Bacteroides thetaiotaomicron BT_3994 – Putative alpha-1,2-mannosidase

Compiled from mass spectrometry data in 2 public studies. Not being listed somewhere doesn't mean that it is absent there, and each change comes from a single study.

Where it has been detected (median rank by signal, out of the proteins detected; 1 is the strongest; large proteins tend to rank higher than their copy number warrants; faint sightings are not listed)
cultured cells: rank 1500 of 2200 (1 study)

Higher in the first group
egg-white protein vs glucose as sole carbon source [Bacteroides thetaiotaomicron VPI-5482 cultures in minimal medium]: 11-fold (n=3)
mucin vs glucose as sole carbon source [Bacteroides thetaiotaomicron VPI-5482 cultures in minimal medium]: 6.9-fold (n=3)
soy protein vs glucose as sole carbon source [Bacteroides thetaiotaomicron VPI-5482 cultures in minimal medium]: 13-fold (n=3)
rokA (glucokinase) deletion vs wild type [whole cells of Bacteroides thetaiotaomicron VPI-5482]: 2-fold (n=5)
rokA deletion in ppGpp0 background vs ppGpp0 alone [whole cells of Bacteroides thetaiotaomicron VPI-5482]: 1.7-fold (n=6)